Mus musculus Leng9 (Leukocyte receptor cluster member 9)

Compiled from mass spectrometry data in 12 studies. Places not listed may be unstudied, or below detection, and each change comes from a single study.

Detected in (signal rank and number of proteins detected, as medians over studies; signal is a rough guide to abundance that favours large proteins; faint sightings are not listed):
- gonadal white adipocytes: no. 2000 of 7600 (1 study)
- pancreatic islets: no. 3200 of 5500 (1 study)
- ileum: no. 3500 of 6100 (1 study)
- distal colon: no. 3500 of 6000 (1 study)
- proximal colon: no. 3800 of 5900 (1 study)
- intestinal epithelial cells: no. 4700 of 7300 (1 study)
- colon epithelial cells: no. 5200 of 7700 (1 study)
- spinal cord macrophages: no. 5700 of 8400 (1 study)

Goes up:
- Myc knockout vs control, in splenic follicular B cells from mice, sorted and activated in culture with anti-IgM and IL-4 for 24 h: 2.2x (n=3)
- Compound 27 Elovl1 inhibitor (5 days) vs vehicle, in cytoplasmic fraction of bone marrow cells from INR leukemic mice co-cultured with bone marrow endothelial cells: 1.6x (n=3)
- DSS colitis day 10 vs healthy, in decellularized extracellular matrix of colon from mice: 2.1x (n=5)
- DSS colitis day 80 vs healthy, in decellularized extracellular matrix of colon from mice: 2.3x (n=5)
- CpG vs mock, in MutuDC dendritic cell line from mouse: quantified only in CpG (n=3)

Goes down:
- wild-type C. rodentium-attached cells (6 dpi) vs uninfected, in EpCAM+ colonic epithelial cells sorted from distal colon of C57BL/6 mice: 2x (n=3)
- CRM12 C. rodentium-attached cells (6 dpi) vs uninfected, in EpCAM+ colonic epithelial cells sorted from distal colon of C57BL/6 mice: 2x (n=3)
- wild-type Citrobacter rodentium infection vs uninfected, in intestinal epithelial cells isolated from the colon of mice: 1.3x (n=2)